# Mus musculus Apbb1, Amyloid beta precursor protein binding family B member 1 [Q9QXJ1]

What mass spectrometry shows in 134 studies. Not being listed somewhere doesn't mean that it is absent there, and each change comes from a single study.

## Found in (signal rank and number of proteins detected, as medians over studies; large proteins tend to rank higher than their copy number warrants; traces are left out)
  olfactory bulb	#1500 of 5200 (2 studies, 1400 to 1600)
  nucleus accumbens	#1900 of 5400 (1 study)
  cortical neurons	#2100 of 6000 (5 studies, 1700 to 4800)
  thalamus	#2600 of 8800 (1 study)
  frontal cortex	#2100 of 5400 (2 studies, 1400 to 2700)
  corpus callosum	#2100 of 5100 (2 studies, 1900 to 2200)
  primary neurons	#2900 of 9200 (1 study)
  cerebral cortex	#2500 of 6600 (9 studies, middle half 2300 to 3700)
  striatum	#2400 of 5700 (7 studies, 510 to 4600)
  hippocampal neurons	#2800 of 7300 (2 studies, 2000 to 3600)
  hypothalamus	#2900 of 6700 (4 studies, 2300 to 3800)
  hippocampus	#2600 of 5000 (26 studies, middle half 2400 to 2900)
  cortex	#2700 of 5400 (2 studies, 2600 to 2800)
  right ventricle	#2600 of 4900 (1 study)
  midbrain	#2700 of 5100 (1 study)
  brain	#2900 of 5900 (29 studies, middle half 2400 to 3300)
  hippocampal CA pyramidal cell layer	#2400 of 3800 (1 study)
  prefrontal cortex	#3000 of 5600 (4 studies, 2400 to 3600)
  left ventricle	#2900 of 5100 (2 studies, 2700 to 3100)
  cerebellum	#3400 of 6700 (4 studies, 2100 to 3700)
  heart	#3000 of 5200 (4 studies, 2700 to 3800)
  astrocytes	#3600 of 6800 (2 studies, 3400 to 3800)
  pancreatic islets	#4100 of 8500 (2 studies, 3600 to 4500)
  embryo head	#3900 of 7400 (1 study)
  lung	#4000 of 7900 (3 studies, 1100 to 4100)
  retina	#4100 of 7500 (2 studies, 3200 to 5100)
  embryonic cerebral cortex	#3800 of 6200 (2 studies, 3600 to 3900)
  forebrain	#4300 of 7600 (1 study)
  C2C12 cells	#4300 of 7200 (1 study)
  brain endothelial cells	#4500 of 7200 (1 study)
  spinal cord stem cell cultures	#4800 of 7700 (1 study)
  thoracic aorta	#4900 of 7900 (1 study)
  anterior presomitic mesoderm	#5000 of 7800 (1 study)
  sciatic nerve	#4800 of 7000 (3 studies, 4100 to 4900)
  posterior presomitic mesoderm	#5200 of 7800 (1 study)
  dorsal root ganglion	#5600 of 8800 (2 studies, 5300 to 5900)
  somites	#5300 of 7800 (1 study)

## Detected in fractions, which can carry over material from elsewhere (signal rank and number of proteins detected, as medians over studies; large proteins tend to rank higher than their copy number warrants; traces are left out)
  striatum, synaptosomes	#540 of 7800 (1 study)
  cortical neuron neurites, neurites	#1300 of 4500 (1 study)
  cerebral cortex, synaptoneurosomes	#2000 of 8600 (1 study)

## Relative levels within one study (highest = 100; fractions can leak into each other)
  brain 100, kidney 21, liver 19
  fractions of neural stem cells: cytosol 100, whole 85, nucleus 24

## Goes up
  46C mouse embryonic stem cells; 2i + LIF medium vs serum + LIF medium: 1.6-fold (n=2)
  quiescent primary lung fibroblasts from mice, grown to confluence in culture; 32 °C vs 37 °C, both in 350 mOsm/l medium: 1.5-fold (n=2)
  sorted male germ cells from mouse testis; early pachytene vs zygotene spermatocytes: quantified only in Early pachytene (n=3)

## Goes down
  cytoplasmic fraction of bone marrow cells from INR leukemic mice co-cultured with bone marrow endothelial cells; Compound 27 Elovl1 inhibitor (5 days) vs vehicle: 2.5-fold (n=3)
  mouse embryonic fibroblasts and early iPSC colonies during reprogramming with Yamanaka factors; day 3 vs day 0 of reprogramming, wild-type: 2.6-fold (n=3)
  mouse embryonic fibroblasts and early iPSC colonies during reprogramming with Yamanaka factors; day 3 vs day 0 of reprogramming, CYLD-deficient: 3-fold (n=3)
  mouse EPP2 pancreatic cancer cells with doxycycline-induced Cas9; Elp3 knockout vs control, both DMSO: 2-fold (n=5)
  mouse EPP2 pancreatic cancer cells with doxycycline-induced Cas9; Ctu1 knockout vs control, both with 50 nM rapamycin: 1.6-fold (n=5)
  mouse EPP2 pancreatic cancer cells with doxycycline-induced Cas9; Elp3 knockout vs control, both with 50 nM rapamycin: 1.8-fold (n=5)
  mouse Hepa1-6 hepatoma cells; 6-AN/Cys@ZIF-8 (24 h) vs untreated: 1.6-fold (n=4)
  mouse MBEC4 brain microvascular endothelial cells; low arginine vs normal arginine medium, both with DMSO: 1.8-fold (n=3)
  mouse MBEC4 brain microvascular endothelial cells; low arginine vs normal arginine medium, both with GCN2iB: 2.3-fold (n=3)
  oocyte-like cells (mini-oocytes) induced in culture from mouse embryonic stem cells vs fully grown oocytes collected from ovaries of mice; 4F mini-oocytes (day 21) vs in vivo fully grown oocytes: 2.2-fold (n=3)
  oocyte-like cells (mini-oocytes) induced in culture from mouse embryonic stem cells vs fully grown oocytes collected from ovaries of mice; 8F mini-oocytes (day 21) vs in vivo fully grown oocytes: 2.9-fold (n=3)
  sorted male germ cells from mouse testis; zygotene vs leptotene spermatocytes: quantified only in Leptotene (n=3)

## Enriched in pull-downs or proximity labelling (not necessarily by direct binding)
  streptavidin pull-downs of biotinylated proteins from cortex of adult mice with astrocyte-specific AAV expression; astrocyte TurboID pull-down vs tdTomato control pull-down, both PBS-injected: 2.6-fold (n=3)
  BioID streptavidin pull-downs from cultured mouse cortical neurons; NRXN1 BioID pull-down vs luciferase BioID control: 2.1-fold (n=3)
  streptavidin pull-downs from mouse gastruloids expressing a p300 proximity-labelling fusion; biotin-labelled p300 proximity pull-down vs no-biotin control: quantified only in Plus biotin (n=3)

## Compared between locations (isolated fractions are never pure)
  Mus musculus; isolated brain endothelial cells vs full brain tissue: 19-fold lower (n=4)
  Mus musculus; cerebellum vs frontal cortex: 1.9-fold lower (n=8)
  Mus musculus; dorsal spinal cord vs dorsal root ganglia: 1.8-fold higher (n=6)
  Mus musculus; kidney vs brain: 4.9-fold lower (n=2)
  Mus musculus; liver vs brain: 5.2-fold lower (n=2)
  mouse neural stem cells; nucleus vs whole cell input: 3.5-fold lower (n=4)
  mouse neural stem cells; nucleus vs cytosol: 4.1-fold lower (n=4)

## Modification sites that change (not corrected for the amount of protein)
  S517 phosphorylation (Q9QXJ1): cultured hippocampal neurons from mouse embryos (DIV21); high KCl (56 mM, 5 min) vs low KCl (5.6 mM, 5 min): 1.6-fold higher (n=4)